== Vitis vinifera VIT_19s0014g03160 – NADPH-protochlorophyllide oxidoreductase ==

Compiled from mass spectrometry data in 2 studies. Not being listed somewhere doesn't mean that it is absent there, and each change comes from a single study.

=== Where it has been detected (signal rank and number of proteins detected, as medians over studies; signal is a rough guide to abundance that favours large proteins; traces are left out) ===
- berry mesocarp [rank 280 of 1400 (1 study)]
- young leaf (Vitis vinifera with Grapevine red blotch virus) [rank 570 of 2400 (1 study)]
- young leaf [rank 780 of 2400 (1 study)]
- leaf (Vitis vinifera with Grapevine red blotch virus) [rank 1400 of 3000 (1 study)]
- leaf [rank 1400 of 2900 (1 study)]
- leaf petiole (Vitis vinifera with Grapevine red blotch virus) [rank 1900 of 4000 (1 study)]
- leaf petiole [rank 2200 of 3900 (1 study)]

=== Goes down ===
- berry mesocarp of Niagara Rosada grapevine; veraison vs pre-veraison: quantified only in Pre-veraison (n=3)
- berry mesocarp of Niagara Rosada grapevine; post-veraison vs pre-veraison: quantified only in Pre-veraison (n=3)